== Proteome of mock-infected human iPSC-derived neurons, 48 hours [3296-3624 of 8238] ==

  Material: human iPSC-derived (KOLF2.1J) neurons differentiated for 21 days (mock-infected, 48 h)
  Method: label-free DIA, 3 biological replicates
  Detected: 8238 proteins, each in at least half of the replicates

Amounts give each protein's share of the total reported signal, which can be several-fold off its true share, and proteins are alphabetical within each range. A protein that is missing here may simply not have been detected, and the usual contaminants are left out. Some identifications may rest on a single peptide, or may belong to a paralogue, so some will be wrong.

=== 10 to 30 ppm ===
{"Gene": "ABCB10", "Name": "ATP-binding cassette sub-family B member 10, mitochondrial"}
{"Gene": "ABCD1", "Name": "ATP-binding cassette sub-family D member 1"}
{"Gene": "ABCD3", "Name": "ATP-binding cassette sub-family D member 3"}
{"Gene": "ABHD11", "Name": "sn-1-specific diacylglycerol lipase ABHD11"}
{"Gene": "ABHD6", "Name": "Monoacylglycerol lipase ABHD6"}
{"Gene": "ABRAXAS2", "Name": "BRISC complex subunit Abraxas 2"}
{"Gene": "ACOX1", "Name": "Peroxisomal acyl-coenzyme A oxidase 1"}
{"Gene": "ADAM22", "Name": "Disintegrin and metalloproteinase domain-containing protein 22"}
{"Gene": "ADGRL1", "Name": "Adhesion G protein-coupled receptor L1"}
{"Gene": "ADSS1", "Name": "Adenylosuccinate synthetase isozyme 1"}
{"Gene": "AGO1", "Name": "Protein argonaute-1"}
{"Gene": "AGPAT5", "Name": "1-acyl-sn-glycerol-3-phosphate acyltransferase epsilon"}
{"Gene": "AKAP9", "Name": "A-kinase anchor protein 9"}
{"Gene": "AKT3", "Name": "RAC-gamma serine/threonine-protein kinase"}
{"Gene": "ALS2", "Name": "Alsin"}
{"Gene": "ANAPC4", "Name": "Anaphase-promoting complex subunit 4"}
{"Gene": "ANAPC7", "Name": "Anaphase-promoting complex subunit 7"}
{"Gene": "ANKRD50", "Name": "Ankyrin repeat domain-containing protein 50"}
{"Gene": "ANKZF1", "Name": "tRNA endonuclease ANKZF1"}
{"Gene": "APIP", "Name": "Methylthioribulose-1-phosphate dehydratase"}
{"Gene": "ARFGEF2", "Name": "Brefeldin A-inhibited guanine nucleotide-exchange protein 2"}
{"Gene": "ARHGAP12", "Name": "Rho GTPase-activating protein 12"}
{"Gene": "ARHGAP32", "Name": "Rho GTPase-activating protein 32"}
{"Gene": "ARHGAP39", "Name": "Rho GTPase-activating protein 39"}
{"Gene": "ARID1A", "Name": "AT-rich interactive domain-containing protein 1A"}
{"Gene": "ARID1B", "Name": "AT-rich interactive domain-containing protein 1B"}
{"Gene": "ARIH1", "Name": "E3 ubiquitin-protein ligase ARIH1"}
{"Gene": "ARL10", "Name": "ADP-ribosylation factor-like protein 10"}
{"Gene": "ARPC1B", "Name": "Actin-related protein 2/3 complex subunit 1B"}
{"Gene": "ARPIN", "Name": "Arpin"}
{"Gene": "ASCC2", "Name": "Activating signal cointegrator 1 complex subunit 2"}
{"Gene": "ASCC3", "Name": "Activating signal cointegrator 1 complex subunit 3"}
{"Gene": "ASH2L", "Name": "Set1/Ash2 histone methyltransferase complex subunit ASH2"}
{"Gene": "ASL", "Name": "Argininosuccinate lyase"}
{"Gene": "ATE1", "Name": "Arginyl-tRNA--protein transferase 1"}
{"Gene": "ATOX1", "Name": "Copper transport protein ATOX1"}
{"Gene": "ATP6AP2", "Name": "Renin receptor"}
{"Gene": "ATP6V1F", "Name": "V-type proton ATPase subunit F"}
{"Gene": "ATRX", "Name": "Transcriptional regulator ATRX"}
{"Gene": "AVL9", "Name": "Late secretory pathway protein AVL9 homolog"}
{"Gene": "B4GALNT1", "Name": "Beta-1,4 N-acetylgalactosaminyltransferase 1"}
{"Gene": "BACE1", "Name": "Beta-secretase 1"}
{"Gene": "BAX", "Name": "Apoptosis regulator BAX"}
{"Gene": "BDH1", "Name": "D-beta-hydroxybutyrate dehydrogenase, mitochondrial"}
{"Gene": "BRCC3", "Name": "Lys-63-specific deubiquitinase BRCC36"}
{"Gene": "BRD3", "Name": "Bromodomain-containing protein 3"}
{"Gene": "BRD4", "Name": "Bromodomain-containing protein 4"}
{"Gene": "BYSL", "Name": "Bystin"}
{"Gene": "CAPN7", "Name": "Calpain-7"}
{"Gene": "CCDC127", "Name": "Coiled-coil domain-containing protein 127"}
{"Gene": "CDC23", "Name": "Cell division cycle protein 23 homolog"}
{"Gene": "CDH13", "Name": "Cadherin-13"}
{"Gene": "CDK16", "Name": "Cyclin-dependent kinase 16"}
{"Gene": "CELF5", "Name": "CUGBP Elav-like family member 5"}
{"Gene": "CELSR3", "Name": "Cadherin EGF LAG seven-pass G-type receptor 3"}
{"Gene": "CERT1", "Name": "Ceramide transfer protein"}
{"Gene": "CHERP", "Name": "Calcium homeostasis endoplasmic reticulum protein"}
{"Gene": "CLDND1", "Name": "Claudin domain-containing protein 1"}
{"Gene": "CLIP1", "Name": "CAP-Gly domain-containing linker protein 1"}
{"Gene": "CLNS1A", "Name": "Methylosome subunit pICln"}
{"Gene": "CLSTN3", "Name": "Calsyntenin-3"}
{"Gene": "CLVS1", "Name": "Clavesin-1"}
{"Gene": "CNOT2", "Name": "CCR4-NOT transcription complex subunit 2"}
{"Gene": "COA3", "Name": "Cytochrome c oxidase assembly factor 3 homolog, mitochondrial"}
{"Gene": "COASY", "Name": "Bifunctional coenzyme A synthase"}
{"Gene": "COG2", "Name": "Conserved oligomeric Golgi complex subunit 2"}
{"Gene": "COMMD2", "Name": "COMM domain-containing protein 2"}
{"Gene": "COMMD5", "Name": "COMM domain-containing protein 5"}
{"Gene": "CPSF2", "Name": "Cleavage and polyadenylation specificity factor subunit 2"}
{"Gene": "CPVL", "Name": "Probable serine carboxypeptidase CPVL"}
{"Gene": "CREG1", "Name": "Protein CREG1"}
{"Gene": "CSNK1G1", "Name": "Casein kinase I isoform gamma-1"}
{"Gene": "CSTF1", "Name": "Cleavage stimulation factor subunit 1"}
{"Gene": "CTR9", "Name": "RNA polymerase-associated protein CTR9 homolog"}
{"Gene": "CTSA", "Name": "Lysosomal protective protein"}
{"Gene": "D2HGDH", "Name": "D-2-hydroxyglutarate dehydrogenase, mitochondrial"}
{"Gene": "DCP1A", "Name": "mRNA-decapping enzyme 1A"}
{"Gene": "DHRS7B", "Name": "Dehydrogenase/reductase SDR family member 7B"}
{"Gene": "DHX29", "Name": "ATP-dependent RNA helicase DHX29"}
{"Gene": "DHX57", "Name": "Putative ATP-dependent RNA helicase DHX57"}
{"Gene": "DMXL1", "Name": "DmX-like protein 1"}
{"Gene": "DNAJC9", "Name": "DnaJ homolog subfamily C member 9"}
{"Gene": "DNMT3A", "Name": "DNA (cytosine-5)-methyltransferase 3A"}
{"Gene": "DPF2/DPF1/KAT6B/…", "Name": "Zinc finger protein ubi-d4"}
{"Gene": "DR1", "Name": "Protein Dr1"}
{"Gene": "DYNLT3", "Name": "Dynein light chain Tctex-type 3"}
{"Gene": "EARS2", "Name": "Nondiscriminating glutamyl-tRNA synthetase EARS2, mitochondrial"}
{"Gene": "ECHDC1", "Name": "Ethylmalonyl-CoA decarboxylase"}
{"Gene": "EGLN1", "Name": "Egl nine homolog 1"}
{"Gene": "EMC4", "Name": "ER membrane protein complex subunit 4"}
{"Gene": "EMC8", "Name": "ER membrane protein complex subunit 8"}
{"Gene": "EML5", "Name": "Echinoderm microtubule-associated protein-like 5"}
{"Gene": "ENY2", "Name": "Transcription and mRNA export factor ENY2"}
{"Gene": "EPB41L2", "Name": "Band 4.1-like protein 2"}
{"Gene": "ETFDH", "Name": "Electron transfer flavoprotein-ubiquinone oxidoreductase, mitochondrial"}
{"Gene": "EXOSC10", "Name": "Exosome complex component 10"}
{"Gene": "EXOSC8", "Name": "Exosome complex component RRP43"}
{"Gene": "FABP6", "Name": "Gastrotropin"}
{"Gene": "FADS1", "Name": "Acyl-CoA (8-3)-desaturase"}
{"Gene": "FAM171B", "Name": "Protein FAM171B"}
{"Gene": "FAM98A", "Name": "Protein FAM98A"}
{"Gene": "FAT3", "Name": "Protocadherin Fat 3"}
{"Gene": "FER/FES", "Name": "Tyrosine-protein kinase Fer"}
{"Gene": "FERRY3", "Name": "Ferry endosomal RAB5 effector complex subunit 3"}
{"Gene": "FITM2", "Name": "Acyl-coenzyme A diphosphatase FITM2"}
{"Gene": "FLNB", "Name": "Filamin-B"}
{"Gene": "FMN2", "Name": "Formin-2"}
{"Gene": "FOCAD", "Name": "Focadhesin"}
{"Gene": "FOXRED1", "Name": "FAD-dependent oxidoreductase domain-containing protein 1"}
{"Gene": "FRG1", "Name": "Protein FRG1"}
{"Gene": "FRMD4A", "Name": "FERM domain-containing protein 4A"}
{"Gene": "GAN", "Name": "Gigaxonin"}
{"Gene": "GATM", "Name": "Glycine amidinotransferase, mitochondrial"}
{"Gene": "GBF1", "Name": "Golgi-specific brefeldin A-resistance guanine nucleotide exchange factor 1"}
{"Gene": "GEMIN5", "Name": "Gem-associated protein 5"}
{"Gene": "GFOD2", "Name": "Glucose-fructose oxidoreductase domain-containing protein 2"}
{"Gene": "GLCCI1", "Name": "Glucocorticoid-induced transcript 1 protein"}
{"Gene": "GM2A", "Name": "Ganglioside GM2 activator"}
{"Gene": "GNB5", "Name": "Guanine nucleotide-binding protein subunit beta-5"}
{"Gene": "GNL3", "Name": "Guanine nucleotide-binding protein-like 3"}
{"Gene": "GOSR2", "Name": "Golgi SNAP receptor complex member 2"}
{"Gene": "HAX1", "Name": "HCLS1-associated protein X-1"}
{"Gene": "HDDC2", "Name": "5'-deoxynucleotidase HDDC2"}
{"Gene": "HERC1", "Name": "Probable E3 ubiquitin-protein ligase HERC1"}
{"Gene": "HLCS", "Name": "Biotin--protein ligase"}
{"Gene": "HMG20A", "Name": "High mobility group protein 20A"}
{"Gene": "IDS", "Name": "Iduronate 2-sulfatase"}
{"Gene": "IGSF8", "Name": "Immunoglobulin superfamily member 8"}
{"Gene": "ILKAP", "Name": "Integrin-linked kinase-associated serine/threonine phosphatase 2C"}
{"Gene": "IPO13", "Name": "Importin-13"}
{"Gene": "ISCA1", "Name": "Iron-sulfur cluster assembly 1 homolog, mitochondrial"}
{"Gene": "ITGA3", "Name": "Integrin alpha-3"}
{"Gene": "KDELR1", "Name": "ER lumen protein-retaining receptor 1"}
{"Gene": "KIF1B", "Name": "Kinesin-like protein KIF1B"}
{"Gene": "KLHL22", "Name": "Kelch-like protein 22"}
{"Gene": "KPNA7", "Name": "Importin subunit alpha-8"}
{"Gene": "KYAT1", "Name": "Kynurenine--oxoglutarate transaminase 1"}
{"Gene": "LACTB", "Name": "Serine beta-lactamase-like protein LACTB, mitochondrial"}
{"Gene": "LETMD1", "Name": "LETM1 domain-containing protein 1"}
{"Gene": "LIMS1", "Name": "LIM and senescent cell antigen-like-containing domain protein 1"}
{"Gene": "LMF1", "Name": "Lipase maturation factor 1"}
{"Gene": "LMTK3", "Name": "Serine/threonine-protein kinase LMTK3"}
{"Gene": "LNPEP", "Name": "Leucyl-cystinyl aminopeptidase"}
{"Gene": "LRCH2", "Name": "Leucine-rich repeat and calponin homology domain-containing protein 2"}
{"Gene": "MAGED4", "Name": "Melanoma-associated antigen D4"}
{"Gene": "MAGI2", "Name": "Membrane-associated guanylate kinase, WW and PDZ domain-containing protein 2"}
{"Gene": "MAP3K12", "Name": "Mitogen-activated protein kinase kinase kinase 12"}
{"Gene": "MAP7D3", "Name": "MAP7 domain-containing protein 3"}
{"Gene": "MAPK9", "Name": "Mitogen-activated protein kinase 9"}
{"Gene": "MAPKAPK5", "Name": "MAP kinase-activated protein kinase 5"}
{"Gene": "MCCC1", "Name": "Methylcrotonoyl-CoA carboxylase subunit alpha, mitochondrial"}
{"Gene": "MCM2", "Name": "DNA replication licensing factor MCM2"}
{"Gene": "MCM3", "Name": "DNA replication licensing factor MCM3"}
{"Gene": "MCM4", "Name": "DNA replication licensing factor MCM4"}
{"Gene": "MCM7", "Name": "DNA replication licensing factor MCM7"}
{"Gene": "METTL3", "Name": "N(6)-adenosine-methyltransferase catalytic subunit METTL3"}
{"Gene": "MFF", "Name": "Mitochondrial fission factor"}
{"Gene": "MOB3A", "Name": "MOB kinase activator 3A"}
{"Gene": "MOCS3", "Name": "Adenylyltransferase and sulfurtransferase MOCS3"}
{"Gene": "MON2", "Name": "Protein MON2 homolog"}
{"Gene": "MPC1", "Name": "Mitochondrial pyruvate carrier 1"}
{"Gene": "MPP1", "Name": "55 kDa erythrocyte membrane protein"}
{"Gene": "MRPL20", "Name": "Large ribosomal subunit protein bL20m"}
{"Gene": "MRPL27", "Name": "Large ribosomal subunit protein bL27m"}
{"Gene": "MRPS18A", "Name": "Large ribosomal subunit protein mL66"}
{"Gene": "MTOR", "Name": "Serine/threonine-protein kinase mTOR"}
{"Gene": "MYBBP1A", "Name": "Myb-binding protein 1A"}
{"Gene": "MYCBP2", "Name": "E3 ubiquitin-protein ligase MYCBP2"}
{"Gene": "NADK2", "Name": "NAD kinase 2, mitochondrial"}
{"Gene": "NCBP3", "Name": "Nuclear cap-binding protein subunit 3"}
{"Gene": "NCS1", "Name": "Neuronal calcium sensor 1"}
{"Gene": "NDN", "Name": "Necdin"}
{"Gene": "NELFCD", "Name": "Negative elongation factor C/D"}
{"Gene": "NFS1", "Name": "Cysteine desulfurase"}
{"Gene": "NHEJ1", "Name": "Non-homologous end-joining factor 1"}
{"Gene": "NME2P1", "Name": "Putative nucleoside diphosphate kinase"}
{"Gene": "NOSIP", "Name": "Nitric oxide synthase-interacting protein"}
{"Gene": "NT5C3A", "Name": "Cytosolic 5'-nucleotidase 3A"}
{"Gene": "NT5C3B", "Name": "7-methylguanosine phosphate-specific 5'-nucleotidase"}
{"Gene": "NUBPL", "Name": "Iron-sulfur cluster transfer protein NUBPL"}
{"Gene": "NUP133", "Name": "Nuclear pore complex protein Nup133"}
{"Gene": "NUP214", "Name": "Nuclear pore complex protein Nup214"}
{"Gene": "NUP37", "Name": "Nucleoporin Nup37"}
{"Gene": "NUP43", "Name": "Nucleoporin Nup43"}
{"Gene": "ODR4", "Name": "Protein odr-4 homolog"}
{"Gene": "OPCML", "Name": "Opioid-binding protein/cell adhesion molecule"}
{"Gene": "OPTN", "Name": "Optineurin"}
{"Gene": "OSBPL1A", "Name": "Oxysterol-binding protein-related protein 1"}
{"Gene": "OSBPL5", "Name": "Oxysterol-binding protein-related protein 5"}
{"Gene": "OVCA2", "Name": "Esterase OVCA2"}
{"Gene": "PAAF1", "Name": "Proteasomal ATPase-associated factor 1"}
{"Gene": "PAM", "Name": "Peptidyl-glycine alpha-amidating monooxygenase"}
{"Gene": "PANK1", "Name": "Pantothenate kinase 1"}
{"Gene": "PCDHA2/PCDHA5", "Name": "Protocadherin alpha-2"}
{"Gene": "PCLO", "Name": "Protein piccolo"}
{"Gene": "PDS5B", "Name": "Sister chromatid cohesion protein PDS5 homolog B"}
{"Gene": "PEX5", "Name": "Peroxisomal targeting signal 1 receptor"}
{"Gene": "PFKFB4", "Name": "6-phosphofructo-2-kinase/fructose-2,6-bisphosphatase 4"}
{"Gene": "PGRMC2", "Name": "Membrane-associated progesterone receptor component 2"}
{"Gene": "PHAF1", "Name": "Phagosome assembly factor 1"}
{"Gene": "PHYHIP", "Name": "Phytanoyl-CoA hydroxylase-interacting protein"}
{"Gene": "PIGT", "Name": "GPI-anchor transamidase component PIGT"}
{"Gene": "PIK3CA", "Name": "Phosphatidylinositol 4,5-bisphosphate 3-kinase catalytic subunit alpha isoform"}
{"Gene": "PLCB3", "Name": "1-phosphatidylinositol 4,5-bisphosphate phosphodiesterase beta-3"}
{"Gene": "PLEKHA1", "Name": "Pleckstrin homology domain-containing family A member 1"}
{"Gene": "PLEKHA6", "Name": "Pleckstrin homology domain-containing family A member 6"}
{"Gene": "PLRG1", "Name": "Pleiotropic regulator 1"}
{"Gene": "PMM1", "Name": "Phosphomannomutase 1"}
{"Gene": "PNPLA6", "Name": "Patatin-like phospholipase domain-containing protein 6"}
{"Gene": "POFUT1", "Name": "GDP-fucose protein O-fucosyltransferase 1"}
{"Gene": "POLB", "Name": "DNA polymerase beta"}
{"Gene": "POLR2H", "Name": "DNA-directed RNA polymerases I, II, and III subunit RPABC3"}
{"Gene": "PPFIA1", "Name": "Liprin-alpha-1"}
{"Gene": "PPP1R8", "Name": "Nuclear inhibitor of protein phosphatase 1"}
{"Gene": "PRRC2B", "Name": "Protein PRRC2B"}
{"Gene": "PSME4", "Name": "Proteasome activator complex subunit 4"}
{"Gene": "PSMG1", "Name": "Proteasome assembly chaperone 1"}
{"Gene": "PTDSS2", "Name": "Phosphatidylserine synthase 2"}
{"Gene": "PTGFRN", "Name": "Prostaglandin F2 receptor negative regulator"}
{"Gene": "PTGR3", "Name": "Prostaglandin reductase 3"}
{"Gene": "PTPN12", "Name": "Tyrosine-protein phosphatase non-receptor type 12"}
{"Gene": "PUM3", "Name": "Pumilio homolog 3"}
{"Gene": "PUS1", "Name": "Pseudouridylate synthase 1 homolog"}
{"Gene": "PVR", "Name": "Poliovirus receptor"}
{"Gene": "QRICH1", "Name": "Transcriptional regulator QRICH1"}
{"Gene": "RABL2A/RABL2B", "Name": "Rab-like protein 2A"}
{"Gene": "RAD50", "Name": "DNA repair protein RAD50"}
{"Gene": "RANBP3", "Name": "Ran-binding protein 3"}
{"Gene": "RASGRP2", "Name": "RAS guanyl-releasing protein 2"}
{"Gene": "RB1CC1", "Name": "RB1-inducible coiled-coil protein 1"}
{"Gene": "RBBP7", "Name": "Histone-binding protein RBBP7"}
{"Gene": "RBM15", "Name": "RNA-binding protein 15"}
{"Gene": "RBM5", "Name": "RNA-binding protein 5"}
{"Gene": "RBM6", "Name": "RNA-binding protein 6"}
{"Gene": "RBSN", "Name": "Rabenosyn-5"}
{"Gene": "RETREG2", "Name": "Reticulophagy regulator 2"}
{"Gene": "RETSAT", "Name": "All-trans-retinol 13,14-reductase"}
{"Gene": "RFT1", "Name": "Man(5)GlcNAc(2)-PP-dolichol translocation protein RFT1"}
{"Gene": "RGMA", "Name": "Repulsive guidance molecule A"}
{"Gene": "RGS12", "Name": "Regulator of G-protein signaling 12"}
{"Gene": "RIMOC1", "Name": "RAB7A-interacting MON1-CCZ1 complex subunit 1"}
{"Gene": "RNF157/MGRN1", "Name": "E3 ubiquitin ligase RNF157"}
{"Gene": "RNF2", "Name": "E3 ubiquitin-protein ligase RING2"}
{"Gene": "RNF20", "Name": "E3 ubiquitin-protein ligase BRE1A"}
{"Gene": "RNF25", "Name": "E3 ubiquitin-protein ligase RNF25"}
{"Gene": "RPS4Y1", "Name": "Small ribosomal subunit protein eS4, Y isoform 1"}
{"Gene": "RPS6KA1", "Name": "Ribosomal protein S6 kinase alpha-1"}
{"Gene": "RUFY1", "Name": "RUN and FYVE domain-containing protein 1"}
{"Gene": "SAXO2", "Name": "Stabilizer of axonemal microtubules 2"}
{"Gene": "SCAI", "Name": "Protein SCAI"}
{"Gene": "SCO1", "Name": "Protein SCO1 homolog, mitochondrial"}
{"Gene": "SCO2", "Name": "Protein SCO2 homolog, mitochondrial"}
{"Gene": "SEC61G", "Name": "Protein transport protein Sec61 subunit gamma"}
{"Gene": "SHC3", "Name": "SHC-transforming protein 3"}
{"Gene": "SIPA1L2", "Name": "Signal-induced proliferation-associated 1-like protein 2"}
{"Gene": "SIRT3", "Name": "NAD-dependent protein deacetylase sirtuin-3, mitochondrial"}
{"Gene": "SLC12A6", "Name": "Solute carrier family 12 member 6"}
{"Gene": "SLC23A2", "Name": "Solute carrier family 23 member 2"}
{"Gene": "SLC25A10", "Name": "Mitochondrial dicarboxylate carrier"}
{"Gene": "SLC25A36", "Name": "Solute carrier family 25 member 36"}
{"Gene": "SLC35A4", "Name": "SLC35A4 upstream open reading frame protein"}
{"Gene": "SLC35B4", "Name": "Nucleotide sugar transporter SLC35B4"}
{"Gene": "SLC35F1", "Name": "Solute carrier family 35 member F1"}
{"Gene": "SLC38A2", "Name": "Sodium-coupled neutral amino acid symporter 2"}
{"Gene": "SLIT1", "Name": "Slit homolog 1 protein"}
{"Gene": "SLTM", "Name": "SAFB-like transcription modulator"}
{"Gene": "SMARCE1", "Name": "SWI/SNF-related matrix-associated actin-dependent regulator of chromatin subfamily E member 1"}
{"Gene": "SMG8", "Name": "Nonsense-mediated mRNA decay factor SMG8"}
{"Gene": "SNCB", "Name": "Beta-synuclein"}
{"Gene": "SOS2/SOS1", "Name": "Son of sevenless homolog 2"}
{"Gene": "SPG21", "Name": "Maspardin"}
{"Gene": "SPTLC1", "Name": "Serine palmitoyltransferase 1"}
{"Gene": "SRRM1", "Name": "Serine/arginine repetitive matrix protein 1"}
{"Gene": "SSBP3/SSBP2/SSBP4", "Name": "Single-stranded DNA-binding protein 3"}
{"Gene": "STARD3NL", "Name": "STARD3 N-terminal-like protein"}
{"Gene": "STAT1", "Name": "Signal transducer and activator of transcription 1-alpha/beta"}
{"Gene": "STK38", "Name": "Serine/threonine-protein kinase 38"}
{"Gene": "STMN4", "Name": "Stathmin-4"}
{"Gene": "SUMF2", "Name": "Inactive C-alpha-formylglycine-generating enzyme 2"}
{"Gene": "SV2B", "Name": "Synaptic vesicle glycoprotein 2B"}
{"Gene": "SYNRG", "Name": "Synergin gamma"}
{"Gene": "SYT17", "Name": "Synaptotagmin-17"}
{"Gene": "TARS2", "Name": "Threonine--tRNA ligase, mitochondrial"}
{"Gene": "TBC1D15", "Name": "TBC1 domain family member 15"}
{"Gene": "TENM2", "Name": "Teneurin-2"}
{"Gene": "TERF2IP", "Name": "Telomeric repeat-binding factor 2-interacting protein 1"}
{"Gene": "TFB1M", "Name": "Dimethyladenosine transferase 1, mitochondrial"}
{"Gene": "TIMM17B", "Name": "Mitochondrial import inner membrane translocase subunit Tim17-B"}
{"Gene": "TLCD3B", "Name": "Ceramide synthase"}
{"Gene": "TMEM201", "Name": "Transmembrane protein 201"}
{"Gene": "TMEM245", "Name": "Transmembrane protein 245"}
{"Gene": "TMEM41B", "Name": "Transmembrane protein 41B"}
{"Gene": "TMTC4", "Name": "Protein O-mannosyl-transferase TMTC4"}
{"Gene": "TOR1A", "Name": "Torsin-1A"}
{"Gene": "TPRG1L", "Name": "Tumor protein p63-regulated gene 1-like protein"}
{"Gene": "TRAPPC10", "Name": "Trafficking protein particle complex subunit 10"}
{"Gene": "TRAPPC11", "Name": "Trafficking protein particle complex subunit 11"}
{"Gene": "TRAPPC12", "Name": "Trafficking protein particle complex subunit 12"}
{"Gene": "TRIR", "Name": "Telomerase RNA component interacting RNase"}
{"Gene": "TRUB1", "Name": "Pseudouridylate synthase TRUB1"}
{"Gene": "TSC1", "Name": "Hamartin"}
{"Gene": "TSNAX", "Name": "Translin-associated protein X"}
{"Gene": "TTC28", "Name": "Tetratricopeptide repeat protein 28"}
{"Gene": "TTC7B", "Name": "Tetratricopeptide repeat protein 7B"}
{"Gene": "UBE2R2/CDC34", "Name": "Ubiquitin-conjugating enzyme E2 R2"}
{"Gene": "UBQLN4", "Name": "Ubiquilin-4"}
{"Gene": "UFSP2", "Name": "Ufm1-specific protease 2"}
{"Gene": "UNC119", "Name": "Protein unc-119 homolog A"}
{"Gene": "UPF3B", "Name": "Regulator of nonsense transcripts 3B"}
{"Gene": "USP4", "Name": "Ubiquitin carboxyl-terminal hydrolase 4"}
{"Gene": "USP8", "Name": "Ubiquitin carboxyl-terminal hydrolase 8"}
{"Gene": "VAV2", "Name": "Guanine nucleotide exchange factor VAV2"}
{"Gene": "VEZT", "Name": "Vezatin"}
{"Gene": "VPS35L", "Name": "VPS35 endosomal protein-sorting factor-like"}
{"Gene": "VPS41", "Name": "Vacuolar protein sorting-associated protein 41 homolog"}
{"Gene": "WASH2P/WASH3P/WASHC1", "Name": "WAS protein family homolog 2"}
{"Gene": "WASH6P/WASH4P/WASH2P/…", "Name": "WAS protein family homolog 6"}
{"Gene": "WDR11", "Name": "WD repeat-containing protein 11"}
{"Gene": "WDR6", "Name": "tRNA (34-2'-O)-methyltransferase regulator WDR6"}
{"Gene": "WNK3", "Name": "Serine/threonine-protein kinase WNK3"}
{"Gene": "XXYLT1", "Name": "Xyloside xylosyltransferase 1"}
{"Gene": "YTHDC1", "Name": "YTH domain-containing protein 1"}
{"Gene": "ZC3H4", "Name": "Zinc finger CCCH domain-containing protein 4"}
{"Gene": "ZC3H7B", "Name": "Zinc finger CCCH domain-containing protein 7B"}
{"Gene": "ZFAND1", "Name": "AN1-type zinc finger protein 1"}
{"Gene": "ZFPL1", "Name": "Zinc finger protein-like 1"}
{"Gene": "ZW10", "Name": "Centromere/kinetochore protein zw10 homolog"}
{"Gene": "ZYX", "Name": "Zyxin"}
{"Gene": "ZZEF1", "Name": "Zinc finger ZZ-type and EF-hand domain-containing protein 1"}